**HOMER3 (WH1 domain-containing protein), Gallus gallus**

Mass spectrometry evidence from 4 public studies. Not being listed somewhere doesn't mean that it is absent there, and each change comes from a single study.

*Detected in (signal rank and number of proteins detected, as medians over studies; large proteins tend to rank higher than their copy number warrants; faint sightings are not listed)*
breast muscle | #510 of 1300 (1 study)
brain | #3000 of 6300 (1 study)
chondrogenic micromass culture | #3400 of 5900 (1 study)

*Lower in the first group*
chondrogenic micromass cultures from chicken embryonic limb bud chondroprogenitor cells | day 15 vs day 1 of chondrogenic culture | 1.6x (n=3)

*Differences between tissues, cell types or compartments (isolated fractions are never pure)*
Gallus gallus embryo cells | migrasomes (collagen) vs cell body | 1.5x higher (n=3)